## Atlastin GTPase 2 (ATL2) in Bos taurus

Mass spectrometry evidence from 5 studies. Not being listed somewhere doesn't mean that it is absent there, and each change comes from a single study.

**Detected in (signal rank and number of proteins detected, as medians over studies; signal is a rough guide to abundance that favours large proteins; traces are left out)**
embryo; rank 850 of 1700 (1 study)
8-12 cell embryo; rank 820 of 1600 (1 study)
4-6 cell embryo; rank 970 of 1600 (1 study)
kidney; rank 2000 of 5200 (1 study)
granulosa cells; rank 2400 of 4100 (1 study)
myoblasts; rank 2800 of 4800 (1 study)